## ROHU_030734 (Sarcoplasmic endoplasmic reticulum calcium ATPase 1), Labeo rohita

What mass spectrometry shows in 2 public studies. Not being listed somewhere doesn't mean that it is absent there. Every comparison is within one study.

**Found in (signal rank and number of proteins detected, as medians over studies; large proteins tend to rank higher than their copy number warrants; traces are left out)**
kidney	#230 of 820 (1 study)
kidney (Labeo rohita with Edwardsiella tarda)	#440 of 660 (1 study)
intestine	#1200 of 2000 (1 study)